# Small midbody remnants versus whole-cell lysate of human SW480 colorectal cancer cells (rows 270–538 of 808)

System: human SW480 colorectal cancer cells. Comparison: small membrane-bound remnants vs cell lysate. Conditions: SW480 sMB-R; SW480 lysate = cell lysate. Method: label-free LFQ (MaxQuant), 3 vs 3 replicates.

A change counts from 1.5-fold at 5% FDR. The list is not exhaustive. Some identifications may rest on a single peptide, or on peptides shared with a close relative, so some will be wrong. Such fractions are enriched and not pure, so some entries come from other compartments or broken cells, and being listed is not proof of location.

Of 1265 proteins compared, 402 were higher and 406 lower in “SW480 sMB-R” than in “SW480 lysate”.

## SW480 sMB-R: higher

| gene | accession | protein name | factor | replicates agreeing | q |
| --- | --- | --- | --- | --- | --- |
| ARF6 | P62330 | ADP-ribosylation factor 6 | 6.9x | 3/3 | 0.0001 |
| H1-5 | P16401 | Histone H1.5 | 6.9x | 3/3 | 5e-07 |
| BANF1 | O75531 | Barrier-to-autointegration factor | 6.8x | 3/3 | 5e-05 |
| KIF4A | O95239 | Chromosome-associated kinesin KIF4A | 6.8x | 3/3 | 0.0003 |
| RALA | P11233 | Ras-related protein Ral-A | 6.8x | 3/3 | 4e-05 |
| SLC7A5 | Q01650 | Large neutral amino acids transporter small subunit 1 | 6.5x | 3/3 | 1e-05 |
| B2M | P61769 | Beta-2-microglobulin | 6.5x | 3/3 | 0.0005 |
| VAT1 | Q99536 | Synaptic vesicle membrane protein VAT-1 homolog | 6.4x | 3/3 | 0.004 |
| GNAI2 | P04899 | Guanine nucleotide-binding protein G(i) subunit alpha-2 | 6.4x | 3/3 | 3e-05 |
| KRAS | P01116 | GTPase KRas | 6.3x | 3/3 | 0.0008 |
| GNB1 | P62873 | Guanine nucleotide-binding protein G(I)/G(S)/G(T) subunit beta-1 | 6.2x | 3/3 | 8e-06 |
| RP2 | O75695 | Protein XRP2 | 6.2x | 3/3 | 0.0005 |
| BAIAP2 | Q9UQB8 | BAR/IMD domain-containing adapter protein 2 | 6.2x | 3/3 | 7e-05 |
| STK24 | B4DR80 | Serine/threonine-protein kinase 24 (cDNA FLJ61159, highly similar to Serine/threonine-protein kinase 24 (EC 2.7.11.1)) | 6.1x | 3/3 | 2e-05 |
| CD9 | A6NNI4 | Tetraspanin | 6.1x | 3/3 | 0.002 |
| GNB2 | P62879 | Guanine nucleotide-binding protein G(I)/G(S)/G(T) subunit beta-2 | 5.9x | 3/3 | 7e-05 |
| H1-10 | Q92522 | Histone H1.10 | 5.9x | 3/3 | 0.0002 |
| MARCKSL1 | P49006 | MARCKS-related protein | 5.8x | 3/3 | 0.0003 |
| ACAT2 | Q9BWD1 | Acetyl-CoA acetyltransferase, cytosolic | 5.8x | 3/3 | 4e-06 |
| LARS1 | Q9P2J5 | Leucine--tRNA ligase, cytoplasmic | 5.7x | 3/3 | 4e-06 |
| DNM2 | P50570 | Dynamin-2 | 5.6x | 3/3 | 0.005 |
| RALB | P11234 | Ras-related protein Ral-B | 5.6x | 3/3 | 8e-06 |
| DDAH2 | O95865 | Putative hydrolase DDAH2 | 5.4x | 3/3 | 0.03 |
| H1-2 | P16403 | Histone H1.2 | 5.4x | 3/3 | 7e-06 |
| PDCD10 | Q9BUL8 | Programmed cell death protein 10 | 5.2x | 3/3 | 0.001 |
| H4C1 | P62805 | Histone H4 | 5.1x | 3/3 | 0.0004 |
| EPS8L2 | Q9H6S3 | Epidermal growth factor receptor kinase substrate 8-like protein 2 | 5x | 3/3 | 0.0007 |
| SEPTIN7 | E7ES33 | Septin-7 | 4.9x | 3/3 | 1e-05 |
| H3-7 | Q5TEC6 | Histone H3-7 | 4.8x | 3/3 | 0.0007 |
| BSG | P35613 | Basigin | 4.8x | 3/3 | 2e-06 |
| CTNND1 | C9JZR2 | Catenin delta-1 | 4.6x | 3/3 | 0.0002 |
| TJP2 | Q9UDY2 | Tight junction protein 2 | 4.6x | 3/3 | 0.01 |
| DBNL | Q9UJU6 | Drebrin-like protein | 4.6x | 3/3 | 1e-05 |
| ECPAS | J3KN16 | Proteasome adapter and scaffold protein ECM29 | 4.6x | 3/3 | 0.0002 |
| SNAP23 | O00161 | Synaptosomal-associated protein 23 | 4.5x | 3/3 | 0.01 |
| IDH1 | O75874 | Isocitrate dehydrogenase [NADP] cytoplasmic | 4.4x | 3/3 | 0.0003 |
| EPB41L2 | E9PHY5 | Band 4.1-like protein 2 | 4.4x | 3/3 | 0.006 |
| H2BC21 | Q16778 | Histone H2B type 2-E | 4.3x | 3/3 | 0.0002 |
| ACTR2 | P61160 | Actin-related protein 2 | 4.3x | 3/3 | 4e-06 |
| H3C1 | P68431 | Histone H3.1 | 4.2x | 3/3 | 0.0006 |
| RHOB | P62745 | Rho-related GTP-binding protein RhoB | 4.2x | 3/3 | 0.0002 |
| PLXNB2 | O15031 | Plexin-B2 | 4.1x | 3/3 | 0.0007 |
| XPOT | O43592 | Exportin-T | 4x | 3/3 | 0.0002 |
| FDPS | P14324 | Farnesyl pyrophosphate synthase | 4x | 3/3 | 2e-05 |
| CNP | P09543 | 2',3'-cyclic-nucleotide 3'-phosphodiesterase | 4x | 3/3 | 0.002 |
| ROCK2 | O75116 | Rho-associated protein kinase 2 | 3.9x | 3/3 | 0.0002 |
| WARS1 | P23381 | Tryptophan--tRNA ligase, cytoplasmic | 3.9x | 3/3 | 1e-05 |
| PFKL | P17858 | ATP-dependent 6-phosphofructokinase, liver type | 3.9x | 3/3 | 0.0003 |
| PTK7 | Q13308 | Inactive tyrosine-protein kinase 7 | 3.9x | 3/3 | 0.001 |
| H2BC12L | P57053 | Histone H2B type F-S | 3.8x | 3/3 | 0.0003 |
| PHGDH | O43175 | D-3-phosphoglycerate dehydrogenase | 3.8x | 3/3 | 6e-05 |
| ACTR3 | P61158 | Actin-related protein 3 | 3.8x | 3/3 | 2e-06 |
| H2AC20 | Q16777 | Histone H2A type 2-C | 3.8x | 3/3 | 0.0005 |
| AP2A2 | O94973 | AP-2 complex subunit alpha-2 | 3.6x | 3/3 | 0.0002 |
| CLIC4 | Q9Y696 | Chloride intracellular channel protein 4 | 3.5x | 3/3 | 0.003 |
| RAB35 | Q15286 | Ras-related protein Rab-35 | 3.4x | 3/3 | 0.01 |
| KIF5B | P33176 | Kinesin-1 heavy chain | 3.4x | 3/3 | 0.009 |
| DYNC1H1 | Q14204 | Cytoplasmic dynein 1 heavy chain 1 | 3.4x | 3/3 | 1e-06 |
| MARCKS | P29966 | Myristoylated alanine-rich C-kinase substrate | 3.4x | 3/3 | 7e-05 |
| KPNA4 | O00629 | Importin subunit alpha-3 | 3.4x | 3/3 | 0.001 |
| ARPC1B | O15143 | Actin-related protein 2/3 complex subunit 1B | 3.4x | 3/3 | 2e-05 |
| TUBB2B | Q9BVA1 | Tubulin beta-2B chain | 3.4x | 3/3 | 0.0003 |
| TUBB6 | Q9BUF5 | Tubulin beta-6 chain | 3.4x | 3/3 | 0.02 |
| H2AC6 | Q93077 | Histone H2A type 1-C | 3.4x | 3/3 | 0.002 |
| RAP1B | P61224 | Ras-related protein Rap-1b | 3.4x | 3/3 | 7e-06 |
| ARPC1A | Q92747 | Actin-related protein 2/3 complex subunit 1A | 3.3x | 3/3 | 0.01 |
| PAFAH1B1 | P43034 | Platelet-activating factor acetylhydrolase IB subunit beta | 3.3x | 3/3 | 3e-05 |
| CD81 | E9PJK1 | Tetraspanin | 3.3x | 3/3 | 0.007 |
| ALDOC | P09972 | Fructose-bisphosphate aldolase C | 3.3x | 3/3 | 0.002 |
| NDRG3 | Q9UGV2 | Protein NDRG3 | 3.2x | 2/2 | 0.005 |
| VASP | P50552 | Vasodilator-stimulated phosphoprotein | 3.2x | 3/3 | 4e-05 |
| SEPTIN2 | Q15019 | Septin-2 | 3.2x | 3/3 | 7e-05 |
| USO1 | O60763 | General vesicular transport factor p115 | 3.2x | 3/3 | 0.0002 |
| ACTC1 | P68032 | Actin, alpha cardiac muscle 1 | 3.2x | 3/3 | 1e-05 |
| EEF1E1 | O43324 | Eukaryotic translation elongation factor 1 epsilon-1 | 3.2x | 3/3 | 0.005 |
| EPRS1 | P07814 | Bifunctional glutamate/proline--tRNA ligase | 3.2x | 3/3 | 3e-05 |
| ACLY | P53396 | ATP-citrate synthase | 3.1x | 3/3 | 2e-06 |
| IARS1 | P41252 | Isoleucine--tRNA ligase, cytoplasmic | 3.1x | 3/3 | 3e-06 |
| ACTG1 | P63261 | Actin, cytoplasmic 2 | 3.1x | 3/3 | 4e-06 |
| DIAPH1 | A0A140T8Z0 | Protein diaphanous homolog 1 | 3.1x | 3/3 | 0.0004 |
| CKB | P12277 | Creatine kinase B-type | 3.1x | 3/3 | 0.003 |
| CAPN2 | P17655 | Calpain-2 catalytic subunit | 3.1x | 3/3 | 0.005 |
| TFRC | P02786 | Transferrin receptor protein 1 | 3.1x | 3/3 | 2e-06 |
| NAMPT | P43490 | Nicotinamide phosphoribosyltransferase | 3.1x | 3/3 | 0.0001 |
| TSG101 | Q99816 | Tumor susceptibility gene 101 protein | 3.1x | 3/3 | 0.003 |
| UGP2 | A0A087WYS1 | UTP--glucose-1-phosphate uridylyltransferase | 3x | 3/3 | 4e-05 |
| ARPC2 | O15144 | Actin-related protein 2/3 complex subunit 2 | 3x | 3/3 | 1e-05 |
| CALM2 | H0Y7A7 | Calmodulin-2 | 3x | 3/3 | 2e-06 |
| RAB6A | P20340 | Ras-related protein Rab-6A | 3x | 3/3 | 2e-05 |
| AHNAK | Q09666 | Neuroblast differentiation-associated protein AHNAK | 2.9x | 3/3 | 7e-05 |
| OXSR1 | O95747 | Serine/threonine-protein kinase OSR1 | 2.8x | 3/3 | 0.0002 |
| CASK | O14936 | Peripheral plasma membrane protein CASK | 2.8x | 3/3 | 0.004 |
| HMGA1 | P17096 | High mobility group protein HMG-I/HMG-Y | 2.8x | 3/3 | 0.04 |
| RHOA | P61586 | Transforming protein RhoA | 2.7x | 3/3 | 0.0007 |
| WDR1 | O75083 | WD repeat-containing protein 1 | 2.7x | 3/3 | 4e-06 |
| SPTBN1 | Q01082 | Spectrin beta chain, non-erythrocytic 1 | 2.7x | 3/3 | 4e-06 |
| CTNNA1 | P35221 | Catenin alpha-1 | 2.7x | 3/3 | 0.0003 |
| RDX | P35241 | Radixin | 2.7x | 3/3 | 8e-05 |
| CLTC | Q00610 | Clathrin heavy chain 1 | 2.7x | 3/3 | 3e-06 |
| PDLIM7 | Q9NR12 | PDZ and LIM domain protein 7 | 2.7x | 3/3 | 0.0007 |
| MAP2K1 | Q02750 | Dual specificity mitogen-activated protein kinase kinase 1 | 2.7x | 3/3 | 0.001 |
| FLOT1 | O75955 | Flotillin-1 | 2.7x | 3/3 | 0.02 |
| CAPZA1 | P52907 | F-actin-capping protein subunit alpha-1 | 2.7x | 3/3 | 0.0001 |
| MSN | P26038 | Moesin | 2.7x | 3/3 | 4e-06 |
| DYNC1LI1 | Q9Y6G9 | Cytoplasmic dynein 1 light intermediate chain 1 | 2.6x | 3/3 | 0.001 |
| PYGB | P11216 | Glycogen phosphorylase, brain form | 2.6x | 3/3 | 1e-05 |
| ARPC4-TTLL3 | F8WCF6 | Actin-related protein 2/3 complex subunit 4 | 2.6x | 3/3 | 9e-06 |
| PYGL | P06737 | Glycogen phosphorylase, liver form | 2.6x | 3/3 | 5e-06 |
| DRG1 | Q9Y295 | Developmentally-regulated GTP-binding protein 1 | 2.6x | 3/3 | 0.01 |
| PSMD2 | Q13200 | 26S proteasome non-ATPase regulatory subunit 2 | 2.6x | 3/3 | 1e-05 |
| CSNK2A1 | E7EU96 | Casein kinase II subunit alpha | 2.6x | 3/3 | 0.0001 |
| SLC16A1 | P53985 | Monocarboxylate transporter 1 | 2.6x | 3/3 | 0.02 |
| ARPC3 | O15145 | Actin-related protein 2/3 complex subunit 3 | 2.6x | 3/3 | 0.0001 |
| AP2M1 | A0A087WY71 | AP-2 complex subunit mu | 2.6x | 3/3 | 0.007 |
| PSMD6 | Q15008 | 26S proteasome non-ATPase regulatory subunit 6 | 2.5x | 3/3 | 0.0002 |
| NHERF1 | O14745 | Na(+)/H(+) exchange regulatory cofactor NHE-RF1 | 2.5x | 3/3 | 0.0002 |
| SEPTIN9 | Q9UHD8 | Septin-9 | 2.5x | 3/3 | 2e-05 |
| PRDX5 | P30044 | Peroxiredoxin-5, mitochondrial | 2.5x | 3/3 | 0.02 |

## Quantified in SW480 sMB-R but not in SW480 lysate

| gene | protein id | description | replicates detected |
| --- | --- | --- | --- |
| TRIM29 | Q14134 | Tripartite motif-containing protein 29 | 3/3 |
| SLC12A4 | Q9UP95 | Solute carrier family 12 member 4 | 3/3 |
| PLXNA1 | Q9UIW2 | Plexin-A1 | 3/3 |
| SH3KBP1 | Q5JPT2 | SH3 domain-containing kinase-binding protein 1 | 3/3 |
| PRAG1 | Q86YV5 | Inactive tyrosine-protein kinase PRAG1 | 3/3 |
| CSNK1G3 | Q9Y6M4 | Casein kinase I isoform gamma-3 | 3/3 |
| MACF1 | Q9UPN3 | Microtubule-actin cross-linking factor 1, isoforms 1/2/3/4/5 | 3/3 |
| APOE | P02649 | Apolipoprotein E | 3/3 |
| GRK2 | P25098 | Beta-adrenergic receptor kinase 1 | 3/3 |
| IGSF8 | Q969P0 | Immunoglobulin superfamily member 8 | 3/3 |
| FARP1 | C9JME2 | FERM, RhoGEF and pleckstrin domain-containing protein 1 | 3/3 |
| CKAP4 | Q07065 | Cytoskeleton-associated protein 4 | 3/3 |
| SRGAP2 | B7ZM87 | SLIT-ROBO Rho GTPase-activating protein 2 (SRGAP2 protein) | 3/3 |
| MPDU1 | J3KSI4 | Mannose-P-dolichol utilization defect 1 protein | 3/3 |
| TRAF5 | O00463 | TNF receptor-associated factor 5 | 3/3 |
| VPS45 | Q9NRW7 | Vacuolar protein sorting-associated protein 45 | 3/3 |
| PTGFRN | Q9P2B2 | Prostaglandin F2 receptor negative regulator | 3/3 |

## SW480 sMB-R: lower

| gene | protein id | protein | factor | replicates agreeing | q |
| --- | --- | --- | --- | --- | --- |
| HNRNPL | P14866 | Heterogeneous nuclear ribonucleoprotein L | 7.3x | 3/3 | 3e-05 |
| HNRNPC | G3V4W0 | Heterogeneous nuclear ribonucleoproteins C1/C2 | 7.3x | 3/3 | 3e-06 |
| HNRNPU | Q00839 | Heterogeneous nuclear ribonucleoprotein U | 7.3x | 3/3 | 1e-06 |
| ETFB | P38117 | Electron transfer flavoprotein subunit beta | 7x | 3/3 | 4e-05 |
| HNRNPUL2 | Q1KMD3 | Heterogeneous nuclear ribonucleoprotein U-like protein 2 | 7x | 3/3 | 0.0002 |
| HNRNPA2B1 | P22626 | Heterogeneous nuclear ribonucleoproteins A2/B1 | 6.8x | 3/3 | 1e-06 |
| GTF2I | P78347 | General transcription factor II-I | 6.7x | 3/3 | 0.0006 |
| SLC25A6 | P12236 | ADP/ATP translocase 3 | 6.7x | 3/3 | 1e-05 |
| HSD17B10 | Q99714 | 3-hydroxyacyl-CoA dehydrogenase type-2 | 6.3x | 3/3 | 5e-05 |
| HSPE1 | P61604 | 10 kDa heat shock protein, mitochondrial | 6.2x | 3/3 | 4e-06 |
| DLST | P36957 | Dihydrolipoyllysine-residue succinyltransferase component of 2-oxoglutarate dehydrogenase complex, mitochondrial | 6.1x | 2/2 | 0.0003 |
| HSPA9 | P38646 | Stress-70 protein, mitochondrial | 6.1x | 3/3 | 4e-06 |
| PHB2 | J3KPX7 | Prohibitin-2 | 6x | 3/3 | 0.0003 |
| UBE2I | H3BPC4 | SUMO-conjugating enzyme UBC9 | 5.9x | 3/3 | 0.0008 |
| HNRNPR | O43390 | Heterogeneous nuclear ribonucleoprotein R | 5.9x | 3/3 | 1e-05 |
| TRAP1 | Q12931 | Heat shock protein 75 kDa, mitochondrial | 5.7x | 3/3 | 0.004 |
| PHB1 | P35232 | Prohibitin 1 | 5.4x | 3/3 | 1e-06 |
| ATP5PO | P48047 | ATP synthase peripheral stalk subunit OSCP, mitochondrial | 5.4x | 2/2 | 0.01 |
| SNRPD2 | P62316 | Small nuclear ribonucleoprotein Sm D2 | 5.2x | 3/3 | 2e-05 |
| LUC7L2 | Q9Y383 | Putative RNA-binding protein Luc7-like 2 | 5.2x | 2/2 | 0.0004 |
| TUFM | P49411 | Elongation factor Tu, mitochondrial | 5.1x | 3/3 | 1e-05 |
| ILF3 | Q12906 | Interleukin enhancer-binding factor 3 | 5.1x | 3/3 | 4e-05 |
| ELAVL1 | Q15717 | ELAV-like protein 1 | 5.1x | 3/3 | 5e-05 |
| MCM5 | P33992 | DNA replication licensing factor MCM5 | 5x | 3/3 | 0.0008 |
| OAT | P04181 | Ornithine aminotransferase, mitochondrial | 5x | 3/3 | 0.0002 |
| PSMA4 | H0YMZ1 | Proteasome subunit alpha type (EC 3.4.25.1) | 4.9x | 3/3 | 0.0002 |
| SLC25A3 | Q00325 | Solute carrier family 25 member 3 | 4.9x | 3/3 | 7e-06 |
| SNRPA1 | P09661 | U2 small nuclear ribonucleoprotein A' | 4.8x | 3/3 | 1e-05 |
| EWSR1 | B0QYK0 | RNA-binding protein EWS | 4.8x | 3/3 | 4e-05 |
| RPS19 | P39019 | Small ribosomal subunit protein eS19 | 4.8x | 3/3 | 1e-05 |
| HNRNPA1 | F8W6I7 | Heterogeneous nuclear ribonucleoprotein A1 | 4.8x | 3/3 | 1e-06 |
| RBBP4 | Q09028 | Histone-binding protein RBBP4 | 4.8x | 3/3 | 5e-05 |
| SRSF3 | P84103 | Serine/arginine-rich splicing factor 3 | 4.7x | 2/2 | 0.002 |
| HNRNPD | Q14103 | Heterogeneous nuclear ribonucleoprotein D0 | 4.7x | 3/3 | 6e-06 |
| MAT2A | P31153 | S-adenosylmethionine synthase isoform type-2 | 4.7x | 3/3 | 0.002 |
| ATP5F1B | P06576 | ATP synthase F(1) complex subunit beta, mitochondrial | 4.6x | 3/3 | 8e-06 |
| U2AF2 | K7ENG2 | Splicing factor U2AF 65 kDa subunit | 4.6x | 3/3 | 0.001 |
| RCC2 | Q9P258 | Protein RCC2 | 4.6x | 3/3 | 5e-06 |
| RBM14 | Q96PK6 | RNA-binding protein 14 | 4.6x | 2/2 | 0.0003 |
| TRMT112 | F5GX77 | Multifunctional methyltransferase subunit TRM112-like protein | 4.5x | 3/3 | 0.0001 |
| PRPF19 | Q9UMS4 | Pre-mRNA-processing factor 19 | 4.5x | 3/3 | 4e-05 |
| EIF6 | P56537 | Eukaryotic translation initiation factor 6 | 4.3x | 3/3 | 0.001 |
| DDX39B | Q13838 | Spliceosome RNA helicase DDX39B | 4.3x | 3/3 | 4e-06 |
| CTNNBL1 | Q8WYA6 | Beta-catenin-like protein 1 | 4.3x | 2/2 | 4e-05 |
| BTF3 | P20290 | Transcription factor BTF3 | 4.3x | 3/3 | 0.004 |
| ACAT1 | P24752 | Acetyl-CoA acetyltransferase, mitochondrial | 4.3x | 3/3 | 0.0002 |
| LMO7 | E9PMS6 | LIM domain only protein 7 | 4.2x | 3/3 | 0.03 |
| HNRNPH1 | G8JLB6 | Heterogeneous nuclear ribonucleoprotein H | 4.2x | 3/3 | 2e-06 |
| DHX15 | O43143 | ATP-dependent RNA helicase DHX15 | 4.1x | 3/3 | 4e-05 |
| TPD52L2 | O43399 | Tumor protein D54 | 4x | 2/2 | 0.008 |
| KARS1 | Q15046 | Lysine--tRNA ligase | 4x | 3/3 | 7e-06 |
| SNRPE | P62304 | Small nuclear ribonucleoprotein E | 3.9x | 2/2 | 0.001 |
| SNRNP200 | O75643 | U5 small nuclear ribonucleoprotein 200 kDa helicase | 3.8x | 3/3 | 0.0002 |
| PPID | Q08752 | Peptidyl-prolyl cis-trans isomerase D | 3.8x | 2/2 | 0.002 |
| SRSF10 | Q5JRI1 | Serine/arginine-rich-splicing factor 10 | 3.8x | 2/2 | 0.002 |
| DDT | P30046 | D-dopachrome decarboxylase | 3.8x | 3/3 | 0.0002 |
| HNRNPK | P61978 | Heterogeneous nuclear ribonucleoprotein K | 3.7x | 3/3 | 3e-06 |
| RAD23B | P54727 | UV excision repair protein RAD23 homolog B | 3.7x | 3/3 | 0.0003 |
| FAU | E9PR30 | 40S ribosomal protein S30 | 3.7x | 2/2 | 0.02 |
| BCAP31 | P51572 | B-cell receptor-associated protein 31 | 3.6x | 3/3 | 0.008 |
| PTBP1 | P26599 | Polypyrimidine tract-binding protein 1 | 3.6x | 3/3 | 7e-06 |
| NUDT21 | O43809 | Cleavage and polyadenylation specificity factor subunit 5 | 3.6x | 2/2 | 0.004 |
| PARP1 | P09874 | Poly [ADP-ribose] polymerase 1 | 3.6x | 3/3 | 0.005 |
| ENO2 | P09104 | Gamma-enolase | 3.6x | 2/2 | 0.04 |
| SNRPD3 | P62318 | Small nuclear ribonucleoprotein Sm D3 | 3.6x | 3/3 | 0.001 |
| KDM1A | O60341 | Lysine-specific histone demethylase 1A | 3.6x | 2/2 | 0.0001 |
| TOMM22 | Q9NS69 | Mitochondrial import receptor subunit TOM22 homolog | 3.5x | 2/2 | 0.0003 |
| ILF2 | B4DY09 | Interleukin enhancer-binding factor 2 (cDNA FLJ51660, highly similar to Interleukin enhancer-binding factor 2) | 3.5x | 3/3 | 1e-05 |
| GLUD1 | P00367 | Glutamate dehydrogenase 1, mitochondrial | 3.5x | 3/3 | 3e-05 |
| API5 | Q9BZZ5 | Apoptosis inhibitor 5 | 3.5x | 3/3 | 7e-05 |
| SRSF1 | J3KTL2 | Serine/arginine-rich-splicing factor 1 (Splicing factor, arginine/serine-rich 1 (Splicing factor 2, alternate splicing factor), isoform CRA_g) | 3.5x | 3/3 | 0.0002 |
| MAGOHB | Q96A72 | Protein mago nashi homolog 2 | 3.5x | 3/3 | 0.003 |
| NPM1 | P06748 | Nucleophosmin | 3.5x | 3/3 | 0.0001 |
| KRT19 | P08727 | Keratin, type I cytoskeletal 19 | 3.5x | 3/3 | 6e-05 |
| TOP2A | P11388 | DNA topoisomerase 2-alpha | 3.4x | 3/3 | 2e-05 |
| G3BP1 | Q13283 | Ras GTPase-activating protein-binding protein 1 | 3.4x | 3/3 | 0.0003 |
| RECQL | P46063 | ATP-dependent DNA helicase Q1 | 3.3x | 2/2 | 0.0003 |
| NACA | F8VZJ2 | Nascent polypeptide-associated complex subunit alpha | 3.2x | 3/3 | 1e-05 |
| C1QBP | Q07021 | Complement component 1 Q subcomponent-binding protein, mitochondrial | 3.2x | 3/3 | 0.004 |
| GSTK1 | Q9Y2Q3 | Glutathione S-transferase kappa 1 | 3.2x | 3/3 | 0.002 |
| PGAM5 | Q96HS1 | Serine/threonine-protein phosphatase PGAM5, mitochondrial | 3.2x | 3/3 | 0.0002 |
| KRT18 | P05783 | Keratin, type I cytoskeletal 18 | 3.1x | 3/3 | 4e-06 |
| EIF1AX | P47813 | Eukaryotic translation initiation factor 1A, X-chromosomal | 3.1x | 3/3 | 0.0006 |
| CHORDC1 | Q9UHD1 | Cysteine and histidine-rich domain-containing protein 1 | 3.1x | 3/3 | 3e-05 |
| VDAC2 | P45880 | Non-selective voltage-gated ion channel VDAC2 | 3.1x | 3/3 | 0.0002 |
| PSMB5 | P28074 | Proteasome subunit beta type-5 | 3.1x | 3/3 | 0.0006 |
| GRPEL1 | Q9HAV7 | GrpE protein homolog 1, mitochondrial | 3.1x | 2/2 | 0.007 |
| SFXN1 | Q9H9B4 | Sideroflexin-1 | 3x | 2/2 | 0.003 |
| DKC1 | O60832 | H/ACA ribonucleoprotein complex subunit DKC1 | 3x | 2/2 | 0.0006 |
| NUP93 | Q8N1F7 | Nuclear pore complex protein Nup93 | 3x | 3/3 | 0.005 |
| DEK | P35659 | Protein DEK | 3x | 2/2 | 0.009 |
| RSL1D1 | O76021 | Ribosomal L1 domain-containing protein 1 | 3x | 3/3 | 3e-05 |
| PCNA | P12004 | Proliferating cell nuclear antigen | 3x | 3/3 | 2e-05 |
| RBBP7 | Q16576 | Histone-binding protein RBBP7 | 2.9x | 3/3 | 0.0002 |
| NCEH1 | A0A0R4J2G3 | Arylacetamide deacetylase-like 1 (Neutral cholesterol ester hydrolase 1) | 2.9x | 2/2 | 0.005 |
| MDH2 | P40926 | Malate dehydrogenase, mitochondrial | 2.9x | 3/3 | 5e-05 |
| PRKCSH | K7ELL7 | Glucosidase 2 subunit beta | 2.8x | 3/3 | 8e-05 |
| LONP1 | K7EJE8 | Lon protease homolog, mitochondrial (EC 3.4.21.-) (Lon protease-like protein) (LONP) (Mitochondrial ATP-dependent protease Lon) (Serine protease 15) | 2.8x | 3/3 | 0.0004 |
| IST1 | P53990 | IST1 homolog | 2.8x | 3/3 | 0.002 |
| NUDC | Q9Y266 | Nuclear migration protein nudC | 2.8x | 3/3 | 0.0004 |
| TBCA | E5RIW3 | Tubulin-specific chaperone A | 2.8x | 3/3 | 0.002 |
| PDIA4 | P13667 | Protein disulfide-isomerase A4 | 2.8x | 3/3 | 0.0001 |
| RBM39 | Q14498 | RNA-binding protein 39 | 2.7x | 3/3 | 0.007 |
| PRKDC | P78527 | DNA-dependent protein kinase catalytic subunit | 2.7x | 3/3 | 0.0001 |
| DPP3 | G3V1D3 | Dipeptidyl peptidase 3 (EC 3.4.14.4) (Dipeptidyl aminopeptidase III) (Dipeptidyl peptidase III) | 2.7x | 3/3 | 0.0002 |
| LGALS3BP | Q08380 | Galectin-3-binding protein | 2.7x | 3/3 | 0.006 |
| SNRPD1 | P62314 | Small nuclear ribonucleoprotein Sm D1 | 2.6x | 3/3 | 0.001 |
| TXNDC17 | Q9BRA2 | Thioredoxin domain-containing protein 17 | 2.6x | 3/3 | 0.004 |
| PSIP1 | O75475 | PC4 and SFRS1-interacting protein | 2.6x | 3/3 | 0.02 |
| PRKAR1A | P10644 | cAMP-dependent protein kinase type I-alpha regulatory subunit | 2.6x | 3/3 | 0.0005 |
| PPIB | P23284 | Peptidyl-prolyl cis-trans isomerase B | 2.5x | 3/3 | 0.0004 |
| PA2G4 | Q9UQ80 | Proliferation-associated protein 2G4 | 2.5x | 3/3 | 7e-06 |
| SF3B1 | O75533 | Splicing factor 3B subunit 1 | 2.5x | 3/3 | 0.0002 |
| U2AF1L5 | P0DN76 | Splicing factor U2AF 35 kDa subunit-like protein (U2 small nuclear RNA auxiliary factor 1-like protein 5) | 2.5x | 3/3 | 0.0003 |
| SUPT16H | Q9Y5B9 | FACT complex subunit SPT16 | 2.5x | 3/3 | 0.004 |
| CTPS1 | P17812 | CTP synthase 1 | 2.4x | 3/3 | 0.002 |
| PSMB4 | P28070 | Proteasome subunit beta type-4 | 2.4x | 3/3 | 0.006 |

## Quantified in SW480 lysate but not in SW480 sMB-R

| gene name | accession | name | replicates detected |
| --- | --- | --- | --- |
| SDHB | P21912 | Succinate dehydrogenase [ubiquinone] iron-sulfur subunit, mitochondrial | 3/3 |
| PRPF6 | O94906 | Pre-mRNA-processing factor 6 | 3/3 |
| SNX12 | Q9UMY4 | Sorting nexin-12 | 3/3 |
| MYDGF | M0QXF7 | Myeloid-derived growth factor | 3/3 |
| ZNF207 | J3QRS9 | BUB3-interacting and GLEBS motif-containing protein ZNF207 | 3/3 |
| PDCD5 | K7EQA1 | Programmed cell death protein 5 | 3/3 |
| DNAJC9 | Q8WXX5 | DnaJ homolog subfamily C member 9 | 3/3 |
| CDK6 | Q00534 | Cyclin-dependent kinase 6 | 3/3 |
| PNPO | Q9NVS9 | Pyridoxine-5'-phosphate oxidase | 3/3 |
| GRSF1 | H0Y8R1 | G-rich sequence factor 1 | 3/3 |
| LOC102724023 | A0A096LNH5 | Uncharacterized protein | 3/3 |
| DDX46 | Q7L014 | Probable ATP-dependent RNA helicase DDX46 | 3/3 |
| RPL39P5 | Q59GN2 | Putative ribosomal protein eL39-like 5 | 3/3 |
| RANBP2 | P49792 | E3 SUMO-protein ligase RanBP2 | 3/3 |
| PDS5A | Q29RF7 | Sister chromatid cohesion protein PDS5 homolog A | 3/3 |
| CYC1 | P08574 | Cytochrome c1, heme protein, mitochondrial | 3/3 |
| GTPBP4 | Q9BZE4 | GTP-binding protein 4 | 3/3 |